fbxc-52 (F-box C protein) in Caenorhabditis elegans

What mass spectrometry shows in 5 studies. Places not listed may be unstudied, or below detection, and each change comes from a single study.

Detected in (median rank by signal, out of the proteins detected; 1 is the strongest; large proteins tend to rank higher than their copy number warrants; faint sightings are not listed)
whole animal  #3800 of 6000 (1 study)
whole organism  #3500 of 5100 (3 studies, 2100 to 3700)

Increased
day 6 vs day 0, wild type, in insoluble protein aggregates from Caenorhabditis elegans: 3.2x (n=3)

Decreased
200 µg/mL silica nanoparticles vs water mock control, in whole 4-day-old adult Caenorhabditis elegans EG1285 unc-47p::GFP GABAergic reporter worms: 1.9x (n=6)